## Purine-rich element-binding protein gamma (PURG) in Homo sapiens

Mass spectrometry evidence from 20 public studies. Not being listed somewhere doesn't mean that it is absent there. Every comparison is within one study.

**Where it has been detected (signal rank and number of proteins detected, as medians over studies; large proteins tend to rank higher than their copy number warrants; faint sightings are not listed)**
- dentate gyrus [#1600 of 4900 (1 study)]
- Purkinje cells [#1500 of 3400 (1 study)]
- hippocampal graft (Homo sapiens with Mus musculus) [#2800 of 7600 (1 study)]
- cerebral organoids [#3400 of 6100 (1 study)]
- midbrain organoids [#3700 of 6300 (1 study)]
- cortical organoids [#3600 of 6100 (1 study)]
- cerebral cortex [#3700 of 6100 (2 studies, 3400 to 3900)]
- perirhinal cortex [#3300 of 4900 (1 study)]
- prefrontal cortex [#4500 of 8500 (1 study)]
- hippocampus [#3600 of 5300 (1 study)]
- white matter [#4100 of 6900 (1 study)]
- CA1 region of hippocampus [#3600 of 5300 (1 study)]
- iPSC-derived cardiomyocytes [#3900 of 6000 (1 study)]
- medulloblastoma [#5000 of 7700 (2 studies, 4300 to 5700)]
- iPSC-derived dopaminergic neurons [#5500 of 8800 (1 study)]
- medulloblastoma tumor [#5800 of 8300 (1 study)]

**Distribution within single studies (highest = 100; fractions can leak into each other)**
- prostate cancer cell lines 100, thyroid cancer cells 96, stomach cancer cell lines 85, breast cancer cell lines 64, down to pleura cancer cell lines 43

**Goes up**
- development group (neonates and infants) vs children and adults, in brain microvessels isolated from post-mortem human cortex: 5.1× (n=10)
- cortical organoids (IDMA medium) vs undifferentiated iPSCs, in 10-week cortical organoids differentiated from human induced pluripotent stem cells vs human induced pluripotent stem cells (UCLiOO017-A-1 line): quantified only in IDMA organoid (n=3)
- cortical organoids (BrainPhys medium) vs undifferentiated iPSCs, in 10-week cortical organoids differentiated from human induced pluripotent stem cells vs human induced pluripotent stem cells (UCLiOO017-A-1 line): quantified only in BrainPhys organoid (n=3)
- day 2 vs day 0 of neuronal differentiation, in H9 human embryonic stem cells differentiating into induced neurons by NGN2 induction: 1.4× (n=2)
- day 4 vs day 0 of neuronal differentiation, in H9 human embryonic stem cells differentiating into induced neurons by NGN2 induction: 2× (n=2)
- day 6 vs day 0 of neuronal differentiation, in H9 human embryonic stem cells differentiating into induced neurons by NGN2 induction: 2.8× (n=2)
- day 8 vs day 0 of neuronal differentiation, in H9 human embryonic stem cells differentiating into induced neurons by NGN2 induction: 3.4× (n=2); this study has 2 more such comparisons
- day 14 of neuronal induction vs undifferentiated iPSCs, in human iPSC-derived cells carrying doxycycline-inducible NGN2, cultured feeder-free: quantified only in Day 14 neurons (n=3)

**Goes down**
- 48 h after enzymatic dissociation vs undissociated monolayer, in human induced pluripotent stem cell-derived retinal pigment epithelium monolayers: 1.4× (n=3)